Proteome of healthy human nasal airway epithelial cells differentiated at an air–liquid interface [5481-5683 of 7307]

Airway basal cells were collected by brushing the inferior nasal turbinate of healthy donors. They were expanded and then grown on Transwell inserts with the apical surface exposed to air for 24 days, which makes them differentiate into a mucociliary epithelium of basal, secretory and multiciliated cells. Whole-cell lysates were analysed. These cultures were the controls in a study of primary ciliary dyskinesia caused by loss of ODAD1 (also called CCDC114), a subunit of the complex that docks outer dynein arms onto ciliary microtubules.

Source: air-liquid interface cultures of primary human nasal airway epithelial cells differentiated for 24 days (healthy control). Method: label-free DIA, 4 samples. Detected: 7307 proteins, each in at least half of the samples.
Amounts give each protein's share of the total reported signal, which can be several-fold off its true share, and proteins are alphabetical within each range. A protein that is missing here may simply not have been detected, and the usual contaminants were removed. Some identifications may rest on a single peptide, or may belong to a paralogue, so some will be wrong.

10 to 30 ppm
gene,name
ABCC5,ATP-binding cassette sub-family C member 5
ACYP2,Acylphosphatase-2
AMACR,Alpha-methylacyl-CoA racemase
ANKRD45,Ankyrin repeat domain-containing protein 45
AP5B1,AP-5 complex subunit beta-1
AP5Z1,AP-5 complex subunit zeta-1
ARHGEF40,Rho guanine nucleotide exchange factor 40
ARID2,AT-rich interactive domain-containing protein 2
ARL14EP,ARL14 effector protein
ARL6IP6,ADP-ribosylation factor-like protein 6-interacting protein 6
ASB15,Ankyrin repeat and SOCS box protein 15
ATP13A4,Probable cation-transporting ATPase 13A4
ATRN,Attractin
BACE1,Beta-secretase 1
BAZ1B,Tyrosine-protein kinase BAZ1B
BLNK,B-cell linker protein
BMP1,Bone morphogenetic protein 1
BNIPL,Bcl-2/adenovirus E1B 19 kDa-interacting protein 2-like protein
BPTF,Nucleosome-remodeling factor subunit BPTF
CACHD1,VWFA and cache domain-containing protein 1
CACUL1,CDK2-associated and cullin domain-containing protein 1
CCDC137,Coiled-coil domain-containing protein 137
CCDC186,Coiled-coil domain-containing protein 186
CCDC28A,Coiled-coil domain-containing protein 28A
CCDC65,Dynein regulatory complex subunit 2
CD38,ADP-ribosyl cyclase/cyclic ADP-ribose hydrolase 1
CEP170,Centrosomal protein of 170 kDa
CEP350,Centrosome-associated protein 350
CHD5,Chromodomain-helicase-DNA-binding protein 5
CHP2,Calcineurin B homologous protein 2
CMC1,COX assembly mitochondrial protein homolog
CRLF3,Cytokine receptor-like factor 3
CTIF,CBP80/20-dependent translation initiation factor
CYLD,Ubiquitin carboxyl-terminal hydrolase CYLD
DCTN5,Dynactin subunit 5
DENND3,DENN domain-containing protein 3
DIMT1,Dimethyladenosine transferase
DMAC1,Distal membrane-arm assembly complex protein 1
DMD,Dystrophin
DNAJC14,DnaJ homolog subfamily C member 14
DNAJC9,DnaJ homolog subfamily C member 9
DNM3,Dynamin-3
DNTTIP1,Deoxynucleotidyltransferase terminal-interacting protein 1
DNTTIP2,Deoxynucleotidyltransferase terminal-interacting protein 2
DTWD2,tRNA-uridine aminocarboxypropyltransferase 2
DUOXA2,Dual oxidase maturation factor 2
DZANK1,Double zinc ribbon and ankyrin repeat-containing protein 1
EAF1,ELL-associated factor 1
ENTPD3,Ectonucleoside triphosphate diphosphohydrolase 3
EXOSC7,Exosome complex component RRP42
EYA3,Protein phosphatase EYA3
F8A1,40-kDa huntingtin-associated protein
FAM83G,Protein FAM83G
FBLIM1,Filamin-binding LIM protein 1
FKBP11,Peptidyl-prolyl cis-trans isomerase FKBP11
FRG1,Protein FRG1
FRMPD2,FERM and PDZ domain-containing protein 2
GGA3,ADP-ribosylation factor-binding protein GGA3
GIT2,ARF GTPase-activating protein GIT2
GRAMD4,GRAM domain-containing protein 4
GSDME,Gasdermin-E
GSTM1,Glutathione S-transferase Mu 1
HECTD4,Probable E3 ubiquitin-protein ligase HECTD4
HFE,Hereditary hemochromatosis protein
HLCS,Biotin--protein ligase
HLTF,Helicase-like transcription factor
HMG20B,SWI/SNF-related matrix-associated actin-dependent regulator of chromatin subfamily E member 1-related
ICA1,Islet cell autoantigen 1
IGF1R,Insulin-like growth factor 1 receptor
IGFBP5,Insulin-like growth factor-binding protein 5
IL36G,Interleukin-36 gamma
IQCB1,IQ calmodulin-binding motif-containing protein 1
IQSEC1,IQ motif and SEC7 domain-containing protein 1
ITFG1,T-cell immunomodulatory protein
ITM2B,Integral membrane protein 2B
KCTD10,BTB/POZ domain-containing adapter for CUL3-mediated RhoA degradation protein 3
KIDINS220,Kinase D-interacting substrate of 220 kDa
KLHDC9,Kelch domain-containing protein 9
LDLR,Low-density lipoprotein receptor
LGALS9B/LGALS9C,Galectin-9B
LIG4,DNA ligase 4
LOXL4,Lysyl oxidase homolog 4
LRRC41,Leucine-rich repeat-containing protein 41
LYRM2,LYR motif-containing protein 2
MAP9,Microtubule-associated protein 9
MBD1,Methyl-CpG-binding domain protein 1
MCFD2,Multiple coagulation factor deficiency protein 2
METTL9,Protein-L-histidine N-pros-methyltransferase
MFSD1,Lysosomal dipeptide transporter MFSD1
MIDEAS,Mitotic deacetylase-associated SANT domain protein
MIEF1,Mitochondrial dynamics protein MIEF1
MLST8,Target of rapamycin complex subunit LST8
MOSPD2,Motile sperm domain-containing protein 2
MRM2,"rRNA methyltransferase 2, mitochondrial"
MTURN,Maturin
N4BP1,NEDD4-binding protein 1
NCOA6,Nuclear receptor coactivator 6
NCS1,Neuronal calcium sensor 1
NEU1,Sialidase-1
NFKBIB,NF-kappa-B inhibitor beta
NHLRC3,NHL repeat-containing protein 3
NKAP,NF-kappa-B-activating protein
NKRF,NF-kappa-B-repressing factor
NOC3L,Nucleolar complex protein 3 homolog
NR2C2,Nuclear receptor subfamily 2 group C member 2
NRM,Nurim
NTAN1,Protein N-terminal asparagine amidohydrolase
NUBP2,Cytosolic Fe-S cluster assembly factor NUBP2
OTX1,Homeobox protein OTX1
OXSM,"3-oxoacyl-[acyl-carrier-protein] synthase, mitochondrial"
PEX5,Peroxisomal targeting signal 1 receptor
PHAF1,Phagosome assembly factor 1
PICK1,PRKCA-binding protein
PIGU,GPI-anchor transamidase component PIGU
PIK3R2,Phosphatidylinositol 3-kinase regulatory subunit beta
PLCH1,"1-phosphatidylinositol 4,5-bisphosphate phosphodiesterase eta-1"
PLEKHG3,Pleckstrin homology domain-containing family G member 3
PLOD2,"Procollagen-lysine,2-oxoglutarate 5-dioxygenase 2"
POLR2J,DNA-directed RNA polymerase II subunit RPB11-a
POMP,Proteasome maturation protein
PPP2R5C,Serine/threonine-protein phosphatase 2A 56 kDa regulatory subunit gamma isoform
PRIM2,DNA primase large subunit
PRPF39,Pre-mRNA-processing factor 39
PRR18,Proline-rich protein 18
PTPN9,Tyrosine-protein phosphatase non-receptor type 9
PWP2,Periodic tryptophan protein 2 homolog
PWWP2B,PWWP domain-containing protein 2B
PXDC1,PX domain-containing protein 1
RAB19,Ras-related protein Rab-19
RAB5IF,GEL complex subunit OPTI
RAC2,Ras-related C3 botulinum toxin substrate 2
RANBP9,Ran-binding protein 9
RB1,Retinoblastoma-associated protein
RBM6,RNA-binding protein 6
RFX1,MHC class II regulatory factor RFX1
RNLS,Renalase
RRAGC,Ras-related GTP-binding protein C
RREB1,Ras-responsive element-binding protein 1
RRP9,U3 small nucleolar RNA-interacting protein 2
RTF2,Replication termination factor 2
RXRA,Retinoic acid receptor RXR-alpha
SANBR,SANT and BTB domain regulator of class switch recombination
SELENOF,Selenoprotein F
SERF2,Small EDRK-rich factor 2
SERPINA3,Alpha-1-antichymotrypsin
SFT2D2,Vesicle transport protein SFT2B
SIDT2,SID1 transmembrane family member 2
SIGMAR1,Sigma non-opioid intracellular receptor 1
SIPA1L1,Signal-induced proliferation-associated 1-like protein 1
SIPA1L3,Signal-induced proliferation-associated 1-like protein 3
SIX4,Homeobox protein SIX4
SLC13A2,Solute carrier family 13 member 2
SLC45A4,Solute carrier family 45 member 4
SLC7A5,Large neutral amino acids transporter small subunit 1
SMARCA1,SWI/SNF-related matrix-associated actin-dependent regulator of chromatin subfamily A member 1
SMC5,Structural maintenance of chromosomes protein 5
SMC6,Structural maintenance of chromosomes protein 6
SRP19,Signal recognition particle 19 kDa protein
SRPX2,Sushi repeat-containing protein SRPX2
SS18,Protein SSXT
SSBP2,Single-stranded DNA-binding protein 2
STARD3NL,STARD3 N-terminal-like protein
STARD7,"StAR-related lipid transfer protein 7, mitochondrial"
STEAP2,Metalloreductase STEAP2
SULT1E1,Sulfotransferase 1E1
SUPT7L,STAGA complex 65 subunit gamma
TAF6L,TAF6-like RNA polymerase II p300/CBP-associated factor-associated factor 65 kDa subunit 6L
TAF9B,Transcription initiation factor TFIID subunit 9B
TARBP2,RISC-loading complex subunit TARBP2
TBC1D4,TBC1 domain family member 4
TCF20,Transcription factor 20
TDRD7,Tudor domain-containing protein 7
TFB1M,"Dimethyladenosine transferase 1, mitochondrial"
THG1L,Probable tRNA(His) guanylyltransferase
TIMM9,Mitochondrial import inner membrane translocase subunit Tim9
TMCO4,Transmembrane and coiled-coil domain-containing protein 4
TMEM101,Transmembrane protein 101
TMEM59,Transmembrane protein 59
TNFAIP8,Tumor necrosis factor alpha-induced protein 8
TOE1,Target of EGR1 protein 1
TOP3B,DNA topoisomerase 3-beta-1
TRIM32,E3 ubiquitin-protein ligase TRIM32
TRIM38,E3 ubiquitin-protein ligase TRIM38
TRIM47,E3 ubiquitin-protein ligase TRIM47
TRMT61A,tRNA (adenine(58)-N(1))-methyltransferase catalytic subunit TRMT61A
TSPY1,Testis-specific Y-encoded protein 1
TTC19,"Tetratricopeptide repeat protein 19, mitochondrial"
TTC39B,Tetratricopeptide repeat protein 39B
TXNDC9,Thioredoxin domain-containing protein 9
USP48,Ubiquitin carboxyl-terminal hydrolase 48
USP54,Ubiquitin carboxyl-terminal hydrolase 54
UTP14A,U3 small nucleolar RNA-associated protein 14 homolog A
UTP20,Small subunit processome component 20 homolog
VAV2,Guanine nucleotide exchange factor VAV2
VEZF1,Vascular endothelial zinc finger 1
VPS37A,Vacuolar protein sorting-associated protein 37A
VTCN1,V-set domain-containing T-cell activation inhibitor 1
WDR12,Ribosome biogenesis protein WDR12
WDR36,WD repeat-containing protein 36
YIPF4,Protein YIPF4
ZC3H13,Zinc finger CCCH domain-containing protein 13
ZC3H7A,Zinc finger CCCH domain-containing protein 7A
ZNF512,Zinc finger protein 512